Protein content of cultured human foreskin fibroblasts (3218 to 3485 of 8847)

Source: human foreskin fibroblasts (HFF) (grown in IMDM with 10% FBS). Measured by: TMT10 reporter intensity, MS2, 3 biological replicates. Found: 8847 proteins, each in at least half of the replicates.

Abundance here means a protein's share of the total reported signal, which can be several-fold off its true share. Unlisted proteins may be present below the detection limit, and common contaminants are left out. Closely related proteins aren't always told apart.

AP1M2 AP-1 complex subunit mu-2  72 ppm
INTS13 Integrator complex subunit 13  72 ppm
PKP3 Plakophilin-3  72 ppm
QNG1 Queuosine 5'-phosphate N-glycosylase/hydrolase  72 ppm
NAA16 N-alpha-acetyltransferase 16, NatA auxiliary subunit  72 ppm
APOL2 Apolipoprotein L2  72 ppm
FABP3 Fatty acid-binding protein, heart  72 ppm
SMARCD1 SWI/SNF-related matrix-associated actin-dependent regulator of chromatin subfamily D member 1  72 ppm
PNO1 RNA-binding protein PNO1  72 ppm
CC2D1A Coiled-coil and C2 domain-containing protein 1A  72 ppm
ELP3 Elongator complex protein 3  72 ppm
MICOS13 MICOS complex subunit MIC13  72 ppm
UBL4A Ubiquitin-like protein 4A  72 ppm
ATP1B1 Sodium/potassium-transporting ATPase subunit beta-1  72 ppm
HEPH Hephaestin  72 ppm
FAU Ubiquitin-like FUBI-ribosomal protein eS30 fusion protein  72 ppm
ATG3 Ubiquitin-like-conjugating enzyme ATG3  72 ppm
FAM118B Protein FAM118B  72 ppm
BCAS2 Pre-mRNA-splicing factor SPF27  72 ppm
LPCAT1 Lysophosphatidylcholine acyltransferase 1  72 ppm
FGD4 FYVE, RhoGEF and PH domain-containing protein 4  72 ppm
TRMT61A tRNA (adenine(58)-N(1))-methyltransferase catalytic subunit TRMT61A  72 ppm
DDX55 ATP-dependent RNA helicase DDX55  72 ppm
CRMP1 Dihydropyrimidinase-related protein 1  72 ppm
ZNF207 BUB3-interacting and GLEBS motif-containing protein ZNF207  72 ppm
NAA35 N-alpha-acetyltransferase 35, NatC auxiliary subunit  72 ppm
PSMG1 Proteasome assembly chaperone 1  72 ppm
CTBP1 C-terminal-binding protein 1  71 ppm
BOP1 Ribosome biogenesis protein BOP1  71 ppm
RAB12 Ras-related protein Rab-12  71 ppm
HMGA2 High mobility group protein HMGI-C  71 ppm
NFXL1 NF-X1-type zinc finger protein NFXL1  71 ppm
IAH1 Isoamyl acetate-hydrolyzing esterase 1 homolog  71 ppm
ARSA Arylsulfatase A  71 ppm
TRIM32 E3 ubiquitin-protein ligase TRIM32  71 ppm
SMARCE1 SWI/SNF-related matrix-associated actin-dependent regulator of chromatin subfamily E member 1  71 ppm
RHOT1 Mitochondrial Rho GTPase 1  71 ppm
RALB Ras-related protein Ral-B  71 ppm
COMMD10 COMM domain-containing protein 10  71 ppm
AKAP8L A-kinase anchor protein 8-like  71 ppm
MRPL24 Large ribosomal subunit protein uL24m  71 ppm
SUN1 SUN domain-containing protein 1  71 ppm
TANC2 Protein TANC2  71 ppm
MCRIP1 Mapk-regulated corepressor-interacting protein 1  71 ppm
MCCC1 Methylcrotonoyl-CoA carboxylase subunit alpha, mitochondrial  71 ppm
ALDH3A2 Aldehyde dehydrogenase family 3 member A2  71 ppm
EHMT1 Histone-lysine N-methyltransferase EHMT1  71 ppm
NUP43 Nucleoporin Nup43  71 ppm
STXBP4 Syntaxin-binding protein 4  71 ppm
TMEM33 Transmembrane protein 33  71 ppm
PHF2 Lysine-specific demethylase PHF2  70 ppm
ARMC10 Armadillo repeat-containing protein 10  70 ppm
MAP4K5 Mitogen-activated protein kinase kinase kinase kinase 5  70 ppm
ERMP1 Endoplasmic reticulum metallopeptidase 1  70 ppm
VPS52 Vacuolar protein sorting-associated protein 52 homolog  70 ppm
TRMT6 tRNA (adenine(58)-N(1))-methyltransferase non-catalytic subunit TRM6  70 ppm
LANCL2 LanC-like protein 2  70 ppm
URB2 Unhealthy ribosome biogenesis protein 2 homolog  70 ppm
COL11A1 Collagen alpha-1(XI) chain  70 ppm
LDLR Low-density lipoprotein receptor  70 ppm
SNRPE Small nuclear ribonucleoprotein E  70 ppm
CHTOP Chromatin target of PRMT1 protein  70 ppm
USP25 Ubiquitin carboxyl-terminal hydrolase 25  70 ppm
DNAJA3 DnaJ homolog subfamily A member 3, mitochondrial  70 ppm
DCTN6 Dynactin subunit 6  70 ppm
PIH1D1 PIH1 domain-containing protein 1  70 ppm
CDK17 Cyclin-dependent kinase 17  70 ppm
CDC42EP4 Cdc42 effector protein 4  70 ppm
NOSIP Nitric oxide synthase-interacting protein  70 ppm
TMED9 Transmembrane emp24 domain-containing protein 9  70 ppm
CHUK Inhibitor of nuclear factor kappa-B kinase subunit alpha  70 ppm
PTMS Parathymosin  70 ppm
RAB4A Ras-related protein Rab-4A  70 ppm
FKBP2 Peptidyl-prolyl cis-trans isomerase FKBP2  70 ppm
HELZ Probable helicase with zinc finger domain  70 ppm
SRSF4 Serine/arginine-rich splicing factor 4  70 ppm
EIF1/EIF1B Eukaryotic translation initiation factor 1  70 ppm
USE1 Vesicle transport protein USE1  70 ppm
NOP53 Ribosome biogenesis protein NOP53  70 ppm
PALS1 Protein PALS1  70 ppm
SBF1 Myotubularin-related protein 5  70 ppm
M6PR Cation-dependent mannose-6-phosphate receptor  70 ppm
BTAF1 TATA-binding protein-associated factor 172  70 ppm
UQCRQ Cytochrome b-c1 complex subunit 8  69 ppm
PAAF1 Proteasomal ATPase-associated factor 1  69 ppm
FLAD1 FAD synthase  69 ppm
PDP1 [Pyruvate dehydrogenase [acetyl-transferring]]-phosphatase 1, mitochondrial  69 ppm
ATG16L1 Autophagy-related protein 16-1  69 ppm
MFGE8 Lactadherin  69 ppm
ATG2B Autophagy-related protein 2 homolog B  69 ppm
SMAP1 Stromal membrane-associated protein 1  69 ppm
SMG6 Telomerase-binding protein EST1A  69 ppm
SSR4 Translocon-associated protein subunit delta  69 ppm
NELFA Negative elongation factor A  69 ppm
FBXO7 F-box only protein 7  69 ppm
BTF3L4 Transcription factor BTF3 homolog 4  69 ppm
PIGK GPI-anchor transamidase  69 ppm
EDC3 Enhancer of mRNA-decapping protein 3  69 ppm
SRA1 Steroid receptor RNA activator 1  69 ppm
PRMT7 Protein arginine N-methyltransferase 7  69 ppm
SCAMP1 Secretory carrier-associated membrane protein 1  69 ppm
PSPH Phosphoserine phosphatase  69 ppm
ZMAT2 Zinc finger matrin-type protein 2  69 ppm
AAAS Aladin  69 ppm
ZNF532 Zinc finger protein 532  69 ppm
TCP11L1 T-complex protein 11-like protein 1  69 ppm
AKAP17A A-kinase anchor protein 17A  68 ppm
TENM3 Teneurin-3  68 ppm
POFUT1 GDP-fucose protein O-fucosyltransferase 1  68 ppm
NBN Nibrin  68 ppm
BRD2 Bromodomain-containing protein 2  68 ppm
DNAJC1 DnaJ homolog subfamily C member 1  68 ppm
MTMR9 Myotubularin-related protein 9  68 ppm
RPS6KB2 Ribosomal protein S6 kinase beta-2  68 ppm
APLP2 Amyloid beta precursor like protein 2  68 ppm
CYP2S1 Cytochrome P450 2S1  68 ppm
GGA1 ADP-ribosylation factor-binding protein GGA1  68 ppm
MRPS10 Small ribosomal subunit protein uS10m  68 ppm
ECH1 Delta(3,5)-Delta(2,4)-dienoyl-CoA isomerase, mitochondrial  68 ppm
WTAP Pre-mRNA-splicing regulator WTAP  68 ppm
NSA2 Ribosome biogenesis protein NSA2 homolog  68 ppm
MTX2 Metaxin-2  68 ppm
TIA1 Cytotoxic granule associated RNA binding protein TIA1  68 ppm
ATF7IP Activating transcription factor 7-interacting protein 1  68 ppm
VPS13A Intermembrane lipid transfer protein VPS13A  68 ppm
SLC27A4 Long-chain fatty acid transport protein 4  68 ppm
GOLGA7 Golgin subfamily A member 7  68 ppm
NFS1 Cysteine desulfurase  68 ppm
SSH3 Protein phosphatase Slingshot homolog 3  68 ppm
APAF1 Apoptotic protease-activating factor 1  68 ppm
SH3D19 SH3 domain-containing protein 19  68 ppm
COPZ1 Coatomer subunit zeta-1  68 ppm
FSD1 Fibronectin type III and SPRY domain-containing protein 1  68 ppm
PHPT1 14 kDa phosphohistidine phosphatase  67 ppm
GTF2H1 General transcription factor IIH subunit 1  67 ppm
ATP6V1G1 V-type proton ATPase subunit G 1  67 ppm
SORL1 Sortilin-related receptor  67 ppm
QPRT Nicotinate-nucleotide pyrophosphorylase [carboxylating]  67 ppm
CYP20A1 Cytochrome P450 20A1  67 ppm
COL2A1 Collagen alpha-1(II) chain  67 ppm
MEMO1 Protein MEMO1  67 ppm
ACAA1 3-ketoacyl-CoA thiolase, peroxisomal  67 ppm
UNC13B Protein unc-13 homolog B  67 ppm
ENSA Alpha-endosulfine  67 ppm
PQBP1 Polyglutamine-binding protein 1  67 ppm
ZNF687 Zinc finger protein 687  67 ppm
LEO1 RNA polymerase-associated protein LEO1  67 ppm
CRAT Carnitine O-acetyltransferase  67 ppm
ATP6AP1 V-type proton ATPase subunit S1  67 ppm
PGAM5 Serine/threonine-protein phosphatase PGAM5, mitochondrial  67 ppm
SP100 Nuclear autoantigen Sp-100  67 ppm
AKAP8 A-kinase anchor protein 8  67 ppm
HMG20B SWI/SNF-related matrix-associated actin-dependent regulator of chromatin subfamily E member 1-related  67 ppm
SESTD1 SEC14 domain and spectrin repeat-containing protein 1  67 ppm
ADPRS ADP-ribosylhydrolase ARH3  67 ppm
CEP170B Centrosomal protein of 170 kDa protein B  67 ppm
NRBP1 Nuclear receptor-binding protein  67 ppm
NCK2 Cytoplasmic protein NCK2  67 ppm
TUT7 Terminal uridylyltransferase 7  67 ppm
DDX47 Probable ATP-dependent RNA helicase DDX47  67 ppm
NIP7 60S ribosome subunit biogenesis protein NIP7 homolog  67 ppm
MAP3K20 Mitogen-activated protein kinase kinase kinase 20  67 ppm
ADAMTSL1 ADAMTS-like protein 1  67 ppm
LSM12 Protein LSM12  67 ppm
ZNF724 Zinc finger protein 724  67 ppm
TIMP2 Metalloproteinase inhibitor 2  67 ppm
PPP6R2 Serine/threonine-protein phosphatase 6 regulatory subunit 2  67 ppm
NDUFS7 NADH dehydrogenase [ubiquinone] iron-sulfur protein 7, mitochondrial  67 ppm
PPP1R13L RelA-associated inhibitor  67 ppm
FASTKD2 FAST kinase domain-containing protein 2, mitochondrial  67 ppm
ASCC2 Activating signal cointegrator 1 complex subunit 2  66 ppm
METTL14 N(6)-adenosine-methyltransferase non-catalytic subunit METTL14  66 ppm
PDCD4 Programmed cell death protein 4  66 ppm
TMED8 Protein TMED8  66 ppm
GALE UDP-glucose 4-epimerase  66 ppm
MLKL Mixed lineage kinase domain-like protein  66 ppm
PLCD1 1-phosphatidylinositol 4,5-bisphosphate phosphodiesterase delta-1  66 ppm
ACSF2 Medium-chain acyl-CoA ligase ACSF2, mitochondrial  66 ppm
CBFB Core-binding factor subunit beta  66 ppm
UPF3B Regulator of nonsense transcripts 3B  66 ppm
VIL1 Villin-1  66 ppm
KEAP1 Kelch-like ECH-associated protein 1  66 ppm
CCDC88C Protein Daple  66 ppm
NAB2 NGFI-A-binding protein 2  66 ppm
ZNHIT6 Box C/D snoRNA protein 1  66 ppm
WLS Protein wntless homolog  66 ppm
NBEAL2 Neurobeachin-like protein 2  66 ppm
INTS2 Integrator complex subunit 2  66 ppm
CPVL Probable serine carboxypeptidase CPVL  66 ppm
DENND10/DENND10P1 DENN domain-containing protein 10  66 ppm
DNASE2 Deoxyribonuclease-2-alpha  66 ppm
TTC39C Tetratricopeptide repeat protein 39C  66 ppm
ABT1 Activator of basal transcription 1  66 ppm
HLTF Helicase-like transcription factor  66 ppm
IMP4 U3 small nucleolar ribonucleoprotein protein IMP4  66 ppm
SNAPC4 snRNA-activating protein complex subunit 4  66 ppm
SIPA1L3 Signal-induced proliferation-associated 1-like protein 3  66 ppm
ADO 2-aminoethanethiol dioxygenase  66 ppm
LRATD2 Protein LRATD2  66 ppm
ARHGEF17 Rho guanine nucleotide exchange factor 17  66 ppm
CD81 CD81 antigen  66 ppm
SEPHS1 Selenide, water dikinase 1  66 ppm
SNRPD3 Small nuclear ribonucleoprotein Sm D3  66 ppm
APTX Aprataxin  66 ppm
SRPK2 SRSF protein kinase 2  66 ppm
DPYSL5 Dihydropyrimidinase-related protein 5  66 ppm
LYPLA1 Acyl-protein thioesterase 1  66 ppm
KNOP1 Lysine-rich nucleolar protein 1  66 ppm
DDT/DDTL D-dopachrome decarboxylase  65 ppm
FAM98B Protein FAM98B  65 ppm
NCSTN Nicastrin  65 ppm
METTL16 RNA N(6)-adenosine-methyltransferase METTL16  65 ppm
UBE2J1 Ubiquitin-conjugating enzyme E2 J1  65 ppm
DVL2 Segment polarity protein dishevelled homolog DVL-2  65 ppm
CCDC186 Coiled-coil domain-containing protein 186  65 ppm
ABHD10 Palmitoyl-protein thioesterase ABHD10, mitochondrial  65 ppm
SNU13 NHP2-like protein 1  65 ppm
RAB29 Ras-related protein Rab-7L1  65 ppm
AVEN Cell death regulator Aven  65 ppm
FANCD2 Fanconi anemia group D2 protein  65 ppm
TRIM26 Tripartite motif-containing protein 26  65 ppm
AATF Protein AATF  65 ppm
SYNJ1 Synaptojanin-1  65 ppm
RUFY3 Protein RUFY3  65 ppm
CWF19L2 CWF19-like protein 2  65 ppm
ELN Elastin  65 ppm
DBI Acyl-CoA-binding protein  65 ppm
IFIT3 Interferon-induced protein with tetratricopeptide repeats 3  65 ppm
BCKDK Branched-chain alpha-ketoacid dehydrogenase kinase  65 ppm
MB21D2 Nucleotidyltransferase MB21D2  65 ppm
AVL9 Late secretory pathway protein AVL9 homolog  65 ppm
DBR1 Lariat debranching enzyme  65 ppm
JCAD Junctional cadherin 5-associated protein  65 ppm
MRPL44 Large ribosomal subunit protein mL44  65 ppm
RPL38 Large ribosomal subunit protein eL38  65 ppm
AP1S1 AP-1 complex subunit sigma-1A  65 ppm
CD2BP2 CD2 antigen cytoplasmic tail-binding protein 2  65 ppm
TUBA4A Tubulin alpha-4A chain  65 ppm
MIS18BP1 Mis18-binding protein 1  65 ppm
SNRPG/SNRPGP15 Small nuclear ribonucleoprotein G  65 ppm
AKAP1 A-kinase anchor protein 1, mitochondrial  64 ppm
TIMM13 Mitochondrial import inner membrane translocase subunit Tim13  64 ppm
MT1E Metallothionein-1E  64 ppm
MCU Calcium uniporter protein, mitochondrial  64 ppm
AARS2 Alanine--tRNA ligase, mitochondrial  64 ppm
SIL1 Nucleotide exchange factor SIL1  64 ppm
KIF22 Kinesin-like protein KIF22  64 ppm
GCDH Glutaryl-CoA dehydrogenase, mitochondrial  64 ppm
GGCX Vitamin K-dependent gamma-carboxylase  64 ppm
ANK2 Ankyrin-2  64 ppm
ARID1B AT-rich interactive domain-containing protein 1B  64 ppm
SOX2 Transcription factor SOX-2  64 ppm
TP53BP2 Apoptosis-stimulating of p53 protein 2  64 ppm
VPS53 Vacuolar protein sorting-associated protein 53 homolog  64 ppm
CEP192 Centrosomal protein of 192 kDa  64 ppm
POLD3 DNA polymerase delta subunit 3  64 ppm
P3H4 Endoplasmic reticulum protein SC65  64 ppm
PPP4R2 Serine/threonine-protein phosphatase 4 regulatory subunit 2  64 ppm
RUFY2 RUN and FYVE domain-containing protein 2  64 ppm
GOLGA1 Golgin subfamily A member 1  64 ppm
MIOS GATOR2 complex protein MIOS  64 ppm
RTL8A/RTL8C/RTL8B Retrotransposon Gag-like protein 8A  64 ppm
PTBP2 Polypyrimidine tract-binding protein 2  64 ppm
INPP5A Inositol polyphosphate-5-phosphatase A  64 ppm
ECI1 Enoyl-CoA delta isomerase 1, mitochondrial  64 ppm
CDKN2AIP CDKN2A-interacting protein  64 ppm
PTP4A1 Protein tyrosine phosphatase type IVA 1  64 ppm
CCDC137 Coiled-coil domain-containing protein 137  64 ppm